## C-terminal-binding protein 2 (ctbp2), Xenopus laevis

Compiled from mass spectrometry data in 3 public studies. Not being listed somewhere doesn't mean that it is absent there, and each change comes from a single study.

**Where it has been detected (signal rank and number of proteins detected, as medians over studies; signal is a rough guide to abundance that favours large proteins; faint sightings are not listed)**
• oocytes: #1900 of 5100 (1 study)

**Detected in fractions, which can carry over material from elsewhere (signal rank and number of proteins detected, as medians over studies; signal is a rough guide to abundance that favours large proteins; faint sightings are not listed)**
• egg extract, chromatin: #270 of 1100 (2 studies, 260 to 280)

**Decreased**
• Rev1 depletion vs mock depletion, on UV-C treated sperm chromatin [chromatin-bound proteins from sperm chromatin incubated in Xenopus laevis egg extract]: 3.3x (n=4)